## Leaf proteome of yellow passion fruit (Passiflora edulis) before virus inoculation (rows 1–225 of 450)

Passiflora edulis, the cultivated yellow passion fruit, is susceptible to cowpea aphid-borne mosaic virus (CABMV), the potyvirus that causes passion fruit woodiness. Its leaves were sampled before inoculation. Proteins were identified by matching to poplar (Populus trichocarpa) sequences, so the names refer to poplar homologues.

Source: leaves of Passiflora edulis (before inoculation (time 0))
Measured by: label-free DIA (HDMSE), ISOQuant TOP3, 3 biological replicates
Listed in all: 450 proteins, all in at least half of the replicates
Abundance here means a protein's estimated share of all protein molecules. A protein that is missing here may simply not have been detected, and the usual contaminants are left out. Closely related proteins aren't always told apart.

| Gene name | Protein id | Protein name | Share (%) | Found in |
| --- | --- | --- | --- | --- |
| rbcL | A0A0A0V020 | Ribulose bisphosphate carboxylase large chain | 6.6 | 3/3 |
| POPTR_010G200500v3 | A0A2K1YX75 | Uncharacterized protein | 2.7 | 3/3 |
| POPTR_007G033700v3 | A0A2K1ZNL9 | Uncharacterized protein | 2.4 | 3/3 |
| psaC | A0A0A0V061 | Photosystem I iron-sulfur center | 2.1 | 3/3 |
| POPTR_019G038200v3 | U5FGH5 | Uncharacterized protein | 1.7 | 3/3 |
| POPTR_008G084500v3 | B9HI53 | Phosphoglycerate kinase | 1.5 | 3/3 |
| POPTR_007G015500v3 | B9HFI4 | Fructose-bisphosphate aldolase | 1.4 | 3/3 |
| POPTR_005G239200v3 | A0A2K2ALN9 | Chlorophyll a-b binding protein, chloroplastic | 1.3 | 3/3 |
| POPTR_001G309500v3 | A0A2K2C6F2 | Uncharacterized protein | 1.3 | 3/3 |
| POPTR_014G172400v3 | A9PE75 | Chlorophyll a-b binding protein, chloroplastic | 1.2 | 3/3 |
| POPTR_013G061800v3 | A0A2K1Y1U0 | Uncharacterized protein | 1.2 | 3/3 |
| POPTR_002G055700v3 | A9PGP9 | 23 kDa subunit of oxygen evolving system of photosystem II | 1.2 | 3/3 |
| POPTR_014G165100v3 | B9IAR5 | Chlorophyll a-b binding protein, chloroplastic | 1.2 | 3/3 |
| POPTR_010G171500v3 | B9HY29 | Phosphoglycerate kinase | 1.2 | 3/3 |
| POPTR_011G079500v3 | B9I107 | Chlorophyll a-b binding protein, chloroplastic | 1.2 | 3/3 |
| atpB | A4GYR7 | ATP synthase subunit beta, chloroplastic | 1.1 | 3/3 |
| POPTR_009G015400v3 | A0A2K1Z172 | Uncharacterized protein | 1.1 | 3/3 |
| POPTR_005G251600v3 | A0A2K2AMB3 | Catalase | 1 | 3/3 |
| POPTR_006G165700v3 | A9P9U1 | Fructose-bisphosphate aldolase | 0.93 | 3/3 |
| A9PI11 | A9PI11 | Photosystem I reaction center subunit II, chloroplastic | 0.91 | 3/3 |
| POPTR_013G142800v3 | A0A2K1Y5M6 | ATP synthase subunit alpha, mitochondrial | 0.9 | 3/3 |
| POPTR_005G130400v3 | A0A2K2AG40 | Uncharacterized protein | 0.87 | 3/3 |
| POPTR_004G182000v3 | B9H1P7 | Chitin-binding type-1 domain-containing protein | 0.79 | 3/3 |
| A9PAB9 | A9PAB9 | thioredoxin-dependent peroxiredoxin | 0.75 | 3/3 |
| POPTR_010G116600v3 | B9HWA2 | ATP synthase subunit beta | 0.71 | 3/3 |
| POPTR_002G189300v3 | B9GSZ2 | Chlorophyll a-b binding protein, chloroplastic | 0.71 | 3/3 |
| psbC | A0A0A0UYQ3 | Photosystem II CP43 reaction center protein | 0.68 | 3/3 |
| POPTR_001G335800v3 | B9GJB1 | Glyceraldehyde-3-phosphate dehydrogenase | 0.67 | 3/3 |
| POPTR_013G102100v3 | A9P8D8 | Glutaredoxin-dependent peroxiredoxin | 0.67 | 3/3 |
| POPTR_004G208100v3 | A0A2K2AXR7 | Uncharacterized protein | 0.65 | 3/3 |
| psbD | A4GYQ4 | Photosystem II D2 protein | 0.65 | 3/3 |
| POPTR_002G021500v3 | A9P9C8 | Peptidyl-prolyl cis-trans isomerase | 0.64 | 3/3 |
| POPTR_006G116800v3 | A9PIJ2 | phosphopyruvate hydratase | 0.64 | 3/3 |
| POPTR_001G110200v3 | B9GKN8 | Elongation factor Tu | 0.64 | 3/3 |
| POPTR_010G071000v3 | A0A2K1YQ82 | Malate dehydrogenase | 0.63 | 3/3 |
| POPTR_015G110000v3 | A0A2K1XLF2 | Clp R domain-containing protein | 0.63 | 3/3 |
| POPTR_010G029100v3 | B9HY85 | Glutamine synthetase | 0.61 | 3/3 |
| POPTR_010G136800v3 | A0A2K1YTL5 | Uncharacterized protein | 0.59 | 3/3 |
| POPTR_005G154600v3 | A0A2K2AH68 | ATP synthase subunit alpha | 0.59 | 3/3 |
| POPTR_010G153500v3 | A0A2K1YUG7 | S-adenosylmethionine synthase | 0.56 | 3/3 |
| POPTR_013G004100v3 | A0A2K1XYS2 | S-adenosylmethionine synthase | 0.56 | 3/3 |
| POPTR_009G085100v3 | A0A2K1Z4X9 | Tubulin alpha chain | 0.55 | 3/3 |
| POPTR_008G171200v3 | A0A2K1ZIR8 | Uncharacterized protein | 0.53 | 3/3 |
| POPTR_006G229300v3 | B9HDN2 | Glycine cleavage system P protein | 0.53 | 3/3 |
| POPTR_007G071300v3 | B9HGM0 | Photosystem II stability/assembly factor | 0.53 | 3/3 |
| POPTR_015G032600v3 | B9N3A0 | EF-hand domain-containing protein | 0.52 | 3/3 |
| POPTR_006G137500v3 | B9HAD0 | Peroxiredoxin Q, chloroplastic | 0.51 | 3/3 |
| POPTR_004G162400v3 | A0A2K2AVK0 | Fructose-bisphosphate aldolase | 0.5 | 3/3 |
| POPTR_001G002500v3 | A9PF58 | RuBisCO large subunit-binding protein subunit beta, chloroplastic | 0.48 | 3/3 |
| POPTR_001G046600v3 | A0A2K2BSE6 | 40S ribosomal protein S12 | 0.48 | 3/3 |
| POPTR_018G020600v3 | A0A2K1WUH9 | NADP-dependent glyceraldehyde-3-phosphate dehydrogenase | 0.47 | 3/3 |
| POPTR_005G112900v3 | B9MXF5 | Ferredoxin--NADP reductase, chloroplastic | 0.45 | 3/3 |
| POPTR_002G146300v3 | B9GPE7 | transketolase | 0.43 | 3/3 |
| THI1 | A9PEX2 | Thiamine thiazole synthase, chloroplastic | 0.42 | 3/3 |
| POPTR_001G104600v3 | A0A2K2BVI2 | Tubulin beta chain | 0.42 | 3/3 |
| POPTR_001G407100v3 | B9N576 | Chlorophyll a-b binding protein, chloroplastic | 0.42 | 3/3 |
| POPTR_0274s002001g | U7E1N4 | S-adenosylmethionine synthase | 0.41 | 3/3 |
| POPTR_003G220300v3 | A0A2K2BAT9 | Tubulin alpha chain | 0.41 | 3/3 |
| POPTR_003G222400v3 | A0A2K2BAY5 | Uncharacterized protein | 0.41 | 3/3 |
| A9PGV9 | A9PGV9 | NADP-dependent oxidoreductase domain-containing protein | 0.41 | 3/3 |
| POPTR_010G218700v3 | A0A2K1YY83 | Elongation factor 1-alpha | 0.39 | 3/3 |
| POPTR_001G081500v3 | A9PI20 | Photosystem I reaction center subunit III | 0.39 | 3/3 |
| POPTR_008G054000v3 | B9HMG2 | Uncharacterized protein | 0.39 | 3/3 |
| psbA | A0A0A0UXY4 | Photosystem II protein D1 | 0.39 | 3/3 |
| POPTR_013G056800v3 | A0A2K1Y1J1 | Tubulin alpha chain | 0.39 | 3/3 |
| POPTR_007G057200v3 | A0A2K1ZPX2 | Ferredoxin--NADP reductase, chloroplastic | 0.38 | 3/3 |
| POPTR_002G053000v3 | B9GSN8 | NAD-dependent epimerase/dehydratase domain-containing protein | 0.38 | 3/3 |
| POPTR_016G101100v3 | B9IFW9 | Uncharacterized protein | 0.38 | 3/3 |
| psbB | A4GYT7 | Photosystem II CP47 reaction center protein | 0.38 | 3/3 |
| POPTR_003G195500v3 | B9GWZ3 | Peptidase A1 domain-containing protein | 0.36 | 3/3 |
| POPTR_0022s00530g | U7E2Z8 | Stromal 70 kDa heat shock-related family protein | 0.36 | 3/3 |
| POPTR_011G162500v3 | B9N5R3 | Tubulin beta chain | 0.36 | 3/3 |
| POPTR_014G068200v3 | A0A2K1XRI8 | Uncharacterized protein | 0.36 | 3/3 |
| POPTR_005G053000v3 | A0A2K2AC18 | Uncharacterized protein | 0.35 | 3/3 |
| POPTR_009G130100v3 | A9P8B6 | Peptidyl-prolyl cis-trans isomerase | 0.34 | 3/3 |
| POPTR_010G193300v3 | A9PF94 | Sedoheptulose-1,7-bisphosphatase, chloroplastic | 0.34 | 3/3 |
| POPTR_010G205700v3 | B9NBF4 | Uncharacterized protein | 0.34 | 3/3 |
| POPTR_014G140500v3 | A0A2K1XVE4 | Glyceraldehyde-3-phosphate dehydrogenase | 0.33 | 3/3 |
| psaB | A0A0A0UXZ8 | Photosystem I P700 chlorophyll a apoprotein A2 | 0.33 | 3/3 |
| POPTR_015G101100v3 | B9IFG3 | glutamate-1-semialdehyde 2,1-aminomutase | 0.32 | 3/3 |
| POPTR_004G213400v3 | A0A2K2AY50 | RuBisCO large subunit-binding protein subunit alpha | 0.32 | 3/3 |
| A9PGD4 | A9PGD4 | Chlorophyll a-b binding protein, chloroplastic | 0.32 | 3/3 |
| petA | A0A0A0V026 | Cytochrome f | 0.31 | 3/3 |
| POPTR_008G056300v3 | A0A2K1ZCD3 | Uncharacterized protein | 0.31 | 3/3 |
| A9PEG0 | A9PEG0 | allene-oxide cyclase | 0.31 | 3/3 |
| POPTR_002G141700v3 | B9GPA3 | Malate dehydrogenase | 0.3 | 3/3 |
| POPTR_006G130900v3 | A9PH67 | Elongation factor 1-alpha | 0.3 | 3/3 |
| POPTR_012G103000v3 | A0A2K1YBR3 | Uncharacterized protein | 0.3 | 3/3 |
| POPTR_011G096300v3 | A0A2K1YHX7 | Malate dehydrogenase | 0.3 | 3/3 |
| POPTR_010G045100v3 | B9HTU4 | Aminotransferase class I/classII large domain-containing protein | 0.29 | 3/3 |
| POPTR_004G031500v3 | A9PFR3 | 16 kDa subunit of oxygen evolving system of photosystem II | 0.29 | 3/3 |
| atp1 | A0A0A0UXY0 | ATP synthase subunit alpha | 0.29 | 3/3 |
| A9PCX3 | A9PCX3 | Serine hydroxymethyltransferase | 0.29 | 3/3 |
| POPTR_008G041000v3 | A0A2K1ZBG6 | Chlorophyll a-b binding protein, chloroplastic | 0.29 | 3/3 |
| POPTR_013G135500v3 | B9I5K3 | NADPH-protochlorophyllide oxidoreductase | 0.29 | 3/3 |
| POPTR_006G250300v3 | A0A2K2A7Z7 | GTP-binding nuclear protein | 0.28 | 3/3 |
| POPTR_008G126600v3 | A0A2K1ZG69 | Uncharacterized protein | 0.28 | 3/3 |
| POPTR_018G145200v3 | A9PBW0 | Ribosomal protein L12 | 0.28 | 3/3 |
| POPTR_016G106900v3 | A9PGB1 | fructose-bisphosphatase | 0.28 | 3/3 |
| POPTR_007G069600v3 | A0A2K1ZQG9 | Uncharacterized protein | 0.27 | 3/3 |
| POPTR_018G084800v3 | A0A2K1WXY5 | Lactoylglutathione lyase | 0.27 | 3/3 |
| A9PEY8 | A9PEY8 | Carbonic anhydrase | 0.27 | 3/3 |
| POPTR_008G179300v3 | A0A2K1ZJ59 | Glyceraldehyde-3-phosphate dehydrogenase | 0.26 | 3/3 |
| POPTR_003G099400v3 | A0A2K2B4L1 | Phosphoribulokinase | 0.26 | 3/3 |
| POPTR_001G069100v3 | A9P8F6 | 40S ribosomal protein S27 | 0.26 | 2/3 |
| POPTR_008G042700v3 | A0A2K1ZBK5 | Uncharacterized protein | 0.26 | 3/3 |
| POPTR_003G052500v3 | A9PG57 | Photosystem I reaction center subunit VI | 0.25 | 3/3 |
| POPTR_001G394400v3 | A9PFI8 | (S)-2-hydroxy-acid oxidase | 0.25 | 3/3 |
| POPTR_015G038800v3 | B9IEC1 | Tubulin beta chain | 0.25 | 3/3 |
| A9PGH7 | A9PGH7 | NADP-dependent glyceraldehyde-3-phosphate dehydrogenase | 0.25 | 3/3 |
| POPTR_002G083500v3 | A9PIG1 | Photosystem II 22 kDa protein, chloroplastic | 0.25 | 3/3 |
| POPTR_013G161500v3 | B9I794 | CBS domain-containing protein | 0.25 | 3/3 |
| POPTR_014G071700v3 | A0A2K1XRP8 | Uncharacterized protein | 0.24 | 3/3 |
| POPTR_010G254700v3 | A0A2K1Z065 | Uncharacterized protein | 0.24 | 3/3 |
| POPTR_005G040700v3 | A0A2K2ABB5 | Histone H2A | 0.24 | 3/3 |
| POPTR_002G007100v3 | A0A2K2BBG2 | Glyceraldehyde-3-phosphate dehydrogenase | 0.24 | 3/3 |
| POPTR_019G063100v3 | A0A2K1WQJ9 | Chlorophyll a-b binding protein, chloroplastic | 0.23 | 3/3 |
| POPTR_006G123200v3 | A0A2K2A124 | S-adenosylmethionine synthase | 0.23 | 3/3 |
| POPTR_0021s00380g | U7E312 | Aminomethyltransferase | 0.23 | 3/3 |
| POPTR_005G100400v3 | U5GBH2 | Catalase | 0.23 | 3/3 |
| A9PC77 | A9PC77 | 40S ribosomal protein SA | 0.23 | 3/3 |
| POPTR_003G043700v3 | A0A2K2B1D8 | RNA helicase | 0.23 | 3/3 |
| POPTR_015G131100v3 | A0A2K1XMA3 | Uncharacterized protein | 0.22 | 3/3 |
| POPTR_010G191200v3 | A0A2K1YWN6 | 60S acidic ribosomal protein P0 | 0.22 | 3/3 |
| POPTR_001G134000v3 | B9MUA4 | Phosphoribulokinase | 0.22 | 3/3 |
| POPTR_015G007100v3 | A0A2K1XG14 | Uncharacterized protein | 0.22 | 3/3 |
| POPTR_016G136100v3 | A0A2K1XF74 | Uncharacterized protein | 0.22 | 3/3 |
| POPTR_013G127800v3 | U5FWD6 | Cysteine synthase | 0.21 | 3/3 |
| POPTR_002G185200v3 | A0A2K2BKT7 | Peptidyl-prolyl cis-trans isomerase | 0.21 | 3/3 |
| POPTR_011G122400v3 | A0A2K1YJ84 | NADPH-protochlorophyllide oxidoreductase | 0.21 | 3/3 |
| POPTR_004G009600v3 | A0A2K2AN88 | Aminomethyltransferase | 0.21 | 3/3 |
| POPTR_005G010300v3 | A0A2K2AA07 | Uncharacterized protein | 0.21 | 3/3 |
| POPTR_016G109300v3 | B9IG29 | Tubulin beta chain | 0.21 | 3/3 |
| POPTR_016G086500v3 | A0A2K1XCV4 | Uncharacterized protein | 0.21 | 3/3 |
| POPTR_009G137800v3 | A9PCK1 | Vacuolar proton pump subunit B | 0.21 | 3/3 |
| POPTR_014G155200v3 | A0A2K1XWA7 | Uncharacterized protein | 0.21 | 3/3 |
| POPTR_016G003400v3 | A0A2K1X8L9 | Uncharacterized protein | 0.21 | 3/3 |
| A9PF03 | A9PF03 | Glyceraldehyde-3-phosphate dehydrogenase | 0.2 | 3/3 |
| POPTR_002G013700v3 | B9GQ47 | Uncharacterized protein | 0.2 | 3/3 |
| POPTR_001G348900v3 | A0A2K2C8H8 | Carbonic anhydrase | 0.19 | 3/3 |
| POPTR_008G002900v3 | U5G6W7 | Serine hydroxymethyltransferase | 0.19 | 3/3 |
| POPTR_016G036900v3 | A0A2K1XA99 | Uncharacterized protein | 0.19 | 3/3 |
| POPTR_012G096400v3 | B9I3Q0 | Translation elongation factor EF1B beta/delta subunit guanine nucleotide exchange domain-containing protein | 0.19 | 3/3 |
| POPTR_005G209500v3 | A0A2K2AJY2 | NAD-dependent epimerase/dehydratase domain-containing protein | 0.19 | 3/3 |
| POPTR_004G224400v3 | A0A2K2AYP2 | Uncharacterized protein | 0.18 | 3/3 |
| POPTR_001G346100v3 | A9PBU0 | Ribosomal protein L7/L12 C-terminal domain-containing protein | 0.18 | 3/3 |
| POPTR_001G056700v3 | U5GPD6 | Chlorophyll a-b binding protein, chloroplastic | 0.18 | 3/3 |
| POPTR_006G138600v3 | A9PIF1 | 20 kDa chaperonin, chloroplastic | 0.18 | 3/3 |
| POPTR_014G153400v3 | A0A2K1XW82 | Aconitate hydratase | 0.18 | 3/3 |
| POPTR_010G100500v3 | A0A2K1YRQ9 | Glutamate decarboxylase | 0.18 | 3/3 |
| POPTR_014G171800v3 | A9PF44 | Glucose-1-phosphate adenylyltransferase | 0.18 | 3/3 |
| POPTR_004G073600v3 | B9H3L5 | Histidine kinase/HSP90-like ATPase domain-containing protein | 0.18 | 3/3 |
| POPTR_002G189900v3 | B9GSY7 | aldehyde dehydrogenase (NAD(+)) | 0.18 | 3/3 |
| POPTR_002G252900v3 | A0A2K2BPC5 | Uncharacterized protein | 0.18 | 3/3 |
| POPTR_018G022200v3 | A0A2K1WUL1 | Aspartate aminotransferase | 0.18 | 3/3 |
| POPTR_002G082100v3 | A0A2K2BFF3 | Uncharacterized protein | 0.17 | 3/3 |
| POPTR_010G089400v3 | A0A2K1YR52 | Uncharacterized protein | 0.17 | 3/3 |
| POPTR_005G015100v3 | B9N4Q4 | Uncharacterized protein | 0.17 | 3/3 |
| POPTR_006G086800v3 | B9HBN0 | NAD(P)-binding domain-containing protein | 0.16 | 3/3 |
| POPTR_013G009500v3 | A0A2K1XZ41 | Uncharacterized protein | 0.16 | 3/3 |
| POPTR_010G125800v3 | B9HWI3 | Galactose mutarotase N-terminal barrel domain-containing protein | 0.16 | 3/3 |
| POPTR_005G254100v3 | A0A2K2AMG8 | Uncharacterized protein | 0.16 | 3/3 |
| POPTR_008G005000v3 | B9HK35 | V-type proton ATPase catalytic subunit A | 0.16 | 3/3 |
| POPTR_008G166800v3 | A0A2K1ZIH1 | Malate dehydrogenase | 0.16 | 3/3 |
| POPTR_011G063400v3 | B9I1P3 | Mg-protoporphyrin IX chelatase | 0.16 | 3/3 |
| POPTR_007G026400v3 | A0A2K1ZNA1 | Succinate dehydrogenase [ubiquinone] flavoprotein subunit, mitochondrial | 0.16 | 3/3 |
| POPTR_005G092600v3 | A9P953 | ATP-dependent Clp protease proteolytic subunit | 0.16 | 3/3 |
| POPTR_003G143600v3 | B9GXU0 | Uncharacterized protein | 0.15 | 3/3 |
| POPTR_005G123900v3 | B9MXP7 | Succinate dehydrogenase [ubiquinone] flavoprotein subunit, mitochondrial | 0.14 | 3/3 |
| POPTR_006G125500v3 | A0A2K2A173 | Uncharacterized protein | 0.14 | 3/3 |
| POPTR_001G466000v3 | A0A2K2CE63 | Uncharacterized protein | 0.14 | 3/3 |
| POPTR_009G009300v3 | A0A2K1Z0T4 | Uncharacterized protein | 0.14 | 3/3 |
| POPTR_0018s14250g | B9N843 | Biotin carboxylase 2, chloroplastic | 0.14 | 3/3 |
| POPTR_003G046200v3 | A0A2K2B1J7 | Pectin acetylesterase | 0.14 | 3/3 |
| POPTR_013G007000v3 | A9PF14 | Uncharacterized protein | 0.14 | 3/3 |
| SuSy1 | E5DW32 | Sucrose synthase | 0.14 | 3/3 |
| POPTR_003G204600v3 | B9GWA4 | ADP/ATP translocase | 0.14 | 3/3 |
| POPTR_002G033900v3 | B9GRL8 | Proteasome subunit alpha type | 0.14 | 3/3 |
| POPTR_018G086700v3 | A0A2K1WY16 | Malic enzyme | 0.13 | 3/3 |
| POPTR_014G177500v3 | B9IB28 | Carboxypeptidase | 0.13 | 3/3 |
| POPTR_001G244800v3 | A9PH50 | NAD(P)-binding domain-containing protein | 0.13 | 3/3 |
| POPTR_006G099500v3 | B9HCM1 | Chlorophyll a-b binding protein, chloroplastic | 0.13 | 3/3 |
| POPTR_001G471900v3 | A9PHN7 | Photosystem I reaction center subunit V, chloroplastic | 0.13 | 3/3 |
| POPTR_017G072800v3 | A0A2K1X4H7 | Uncharacterized protein | 0.13 | 3/3 |
| POPTR_009G047700v3 | A0A2K1Z2V3 | alanine--glyoxylate transaminase | 0.13 | 3/3 |
| A9PBH6 | A9PBH6 | Enoyl-[acyl-carrier-protein] reductase [NADH], chloroplastic | 0.13 | 3/3 |
| POPTR_014G139500v3 | A0A2K1XVF2 | AAA+ ATPase domain-containing protein | 0.13 | 3/3 |
| POPTR_015G041600v3 | A9P926 | Uncharacterized protein | 0.13 | 3/3 |
| POPTR_003G173900v3 | U5GJN6 | Uncharacterized protein | 0.13 | 3/3 |
| POPTR_001G042700v3 | B9N9W6 | Heat shock 70 kDa protein | 0.13 | 3/3 |
| POPTR_009G125100v3 | A0A2K1Z6Z9 | Uncharacterized protein | 0.13 | 3/3 |
| A9PHQ2 | A9PHQ2 | Clp R domain-containing protein | 0.13 | 3/3 |
| POPTR_019G048900v3 | A0A2K1WPR3 | Uroporphyrinogen decarboxylase | 0.13 | 3/3 |
| POPTR_015G147300v3 | A0A2K1XN67 | Uncharacterized protein | 0.12 | 3/3 |
| POPTR_015G041300v3 | B9IE97 | Glycoside hydrolase | 0.12 | 3/3 |
| POPTR_017G059400v3 | A0A2K1X3W5 | Adenosylhomocysteinase | 0.12 | 3/3 |
| POPTR_006G100500v3 | B9HCW7 | PdxS/SNZ N-terminal domain-containing protein | 0.12 | 3/3 |
| POPTR_018G049100v3 | A0A2K1WW00 | Uncharacterized protein | 0.12 | 3/3 |
| POPTR_002G124200v3 | A0A2K2BHS9 | Uncharacterized protein | 0.12 | 3/3 |
| POPTR_010G224300v3 | A0A2K1YYL4 | Uncharacterized protein | 0.12 | 3/3 |
| POPTR_004G074400v3 | U5GHY0 | UTP--glucose-1-phosphate uridylyltransferase | 0.11 | 3/3 |
| POPTR_007G142400v3 | B9HGH9 | Enoyl reductase (ER) domain-containing protein | 0.11 | 3/3 |
| POPTR_001G034400v3 | A9P8T1 | NAC-A/B domain-containing protein | 0.11 | 3/3 |
| POPTR_001G087500v3 | A0A2K2BUL0 | Uncharacterized protein | 0.11 | 3/3 |
| POPTR_008G077400v3 | A0A2K1ZDK6 | phosphoglycolate phosphatase | 0.11 | 3/3 |
| POPTR_012G123500v3 | A0A2K1YCL9 | Proteasome endopeptidase complex | 0.11 | 3/3 |
| POPTR_013G148900v3 | B9I6H7 | Cytochrome b6-f complex iron-sulfur subunit | 0.11 | 3/3 |
| POPTR_009G082100v3 | A0A2K1Z4U0 | Uncharacterized protein | 0.11 | 3/3 |
| POPTR_001G286900v3 | A0A2K2C585 | Uncharacterized protein | 0.11 | 3/3 |
| TUB16 | J9RVN8 | Beta-tubulin | 0.11 | 3/3 |
| POPTR_013G006100v3 | A0A2K1XYX6 | Uncharacterized protein | 0.11 | 3/3 |
| POPTR_009G081600v3 | A0A2K1Z4Q3 | Malate dehydrogenase | 0.11 | 3/3 |
| POPTR_006G114800v3 | A0A2K2A0J1 | Uncharacterized protein | 0.11 | 3/3 |
| POPTR_011G165000v3 | B9N5P0 | Fructose-bisphosphate aldolase | 0.11 | 3/3 |
| POPTR_018G027600v3 | A0A2K1WUY4 | Uncharacterized protein | 0.11 | 3/3 |
| POPTR_008G097400v3 | A0A2K1ZEP0 | Pterin-binding domain-containing protein | 0.11 | 3/3 |
| POPTR_011G023900v3 | A0A2K1YEL7 | Uncharacterized protein | 0.11 | 3/3 |
| TUB15 | J9RM50 | Beta-tubulin | 0.11 | 3/3 |
| POPTR_015G080600v3 | B9IEV5 | Cell division cycle protein 48 homolog | 0.11 | 3/3 |
| POPTR_013G040600v3 | A0A2K1Y0Q9 | NAD-dependent epimerase/dehydratase domain-containing protein | 0.11 | 3/3 |
| POPTR_017G017500v3 | A0A2K1X1Z7 | Peptidylprolyl isomerase | 0.11 | 3/3 |
| POPTR_008G031700v3 | A0A2K1ZAW6 | Uncharacterized protein | 0.11 | 3/3 |
| POPTR_008G058500v3 | A0A2K1ZCI2 | Ribulose bisphosphate carboxylase/oxygenase activase, chloroplastic | 0.1 | 3/3 |
| POPTR_010G171600v3 | B9HY30 | Phosphoglycerate kinase | 0.1 | 3/3 |
| POPTR_001G285500v3 | B9GJ14 | Heat shock 70 kDa protein, mitochondrial | 0.1 | 3/3 |

The list is led by RuBisCO and other photosynthetic proteins: photosystem I and II subunits, chlorophyll a-b binding proteins, and Calvin cycle and glycolytic enzymes. S-adenosylmethionine synthases, a chitin-binding type-1 domain defence-type protein and vacuolar proton ATPase subunits are also readily detected.